## Metabolites in the mitochondrial matrix of isolated mouse skeletal muscle mitochondria given palmitic acid

Mitochondria were isolated from the skeletal muscle of young adult male mice and incubated with 2.4 uM palmitic acid, a long-chain fatty acid that mitochondria oxidize by beta-oxidation. This sample was taken at the start of the incubation. The matrix, the innermost mitochondrial compartment, was released by freeze-thawing the mitochondrial pellet and spinning out the insoluble membranes. Small molecules were profiled by gas chromatography-mass spectrometry.

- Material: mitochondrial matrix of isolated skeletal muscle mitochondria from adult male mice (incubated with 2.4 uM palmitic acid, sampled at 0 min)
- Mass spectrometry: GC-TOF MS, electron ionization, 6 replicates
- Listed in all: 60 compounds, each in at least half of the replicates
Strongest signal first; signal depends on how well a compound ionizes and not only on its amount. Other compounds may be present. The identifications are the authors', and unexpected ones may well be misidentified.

rank	metabolite
1	Oxalic acid
2	Tyrosine
3	Stearic acid
4	Glycerol
5	Taurine
6	Lactic acid
7	Phenylalanine
8	Pyroglutamic acid
9	Ethanolamine
10	Aspartic acid
11	Lysine
12	Inosine
13	Succinic acid
14	Hypoxanthine
15	Glycine
16	Methionine
17	Glucose
18	Palmitic acid
19	Ribose 5-phosphate
20	Ribulose 5-phosphate
21	Xanthine
22	Threonine
23	Pelargonic acid
24	Tryptophan
25	Benzoic acid
26	Lauric acid
27	AMP
28	Ribose
29	myo-Inositol
30	Glycolic acid
31	Creatinine
32	Capric acid
33	Phosphoethanolamine
34	Glycerol 3-phosphate
35	3-Hydroxypyridine
36	Fumaric acid
37	MG 16:0
38	Putrescine
39	Trehalose
40	2-Hydroxyvaleric acid
41	Pentadecanoic acid
42	Heptadecanoic acid
43	Palmitoleic acid
44	Malic acid
45	MG 18:1
46	Myristic acid
47	GABA
48	Nicotinic acid
49	Adipic acid
50	Adenine
51	1-Hexadecanol
52	Sorbitol
53	Sucrose
54	MG 18:0
55	Octadecanol
56	3-Hydroxybutyric acid
57	Oleic acid
58	2-Ketoisocaproic acid
59	Linoleic acid
60	Fructose

Taurine, a well-known muscle osmolyte, ranks high, alongside amino acids such as tyrosine, phenylalanine, aspartate, lysine and glycine. Oxalic acid, lactic acid, glycerol and the TCA-cycle intermediate succinate are also prominent. Benzoic acid further down may come from labware rather than the mitochondria.